yutI (Putative nitrogen fixation protein YutI) in Bacillus subtilis

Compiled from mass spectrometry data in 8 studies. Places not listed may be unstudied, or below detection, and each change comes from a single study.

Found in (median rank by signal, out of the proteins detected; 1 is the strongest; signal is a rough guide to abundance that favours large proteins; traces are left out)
* cultured cells | #260 of 1700 (5 studies, 99 to 650)
* spores and germinating cells | #320 of 1500 (1 study)
* pellicle biofilm | #750 of 2500 (1 study)

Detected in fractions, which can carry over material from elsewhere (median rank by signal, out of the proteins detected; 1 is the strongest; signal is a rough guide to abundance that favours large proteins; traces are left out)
* cultured cells, cytosol | #120 of 1100 (1 study)
* cultured cells, soluble fraction | #500 of 1700 (1 study)

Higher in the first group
* 3% ethanol (60 min) vs untreated, in stressosome deletion strain, in Bacillus subtilis PY79 cells with clean deletion of rsbRA-rsbS and all other stressosome components: 2.8-fold (n=3)
* 3% ethanol (60 min) vs untreated, in rsbRA/rsbS stop-codon strain, in Bacillus subtilis PY79 cells with stop codons in rsbRA and rsbS and deletion of other stressosome components: 2.8-fold (n=3)
* 20 h vs 8 h of biofilm growth, in pellicle biofilm of Bacillus subtilis NCIB 3610: 2.2-fold (n=3)
* 32 h vs 8 h of biofilm growth, in pellicle biofilm of Bacillus subtilis NCIB 3610: 2.2-fold (n=3)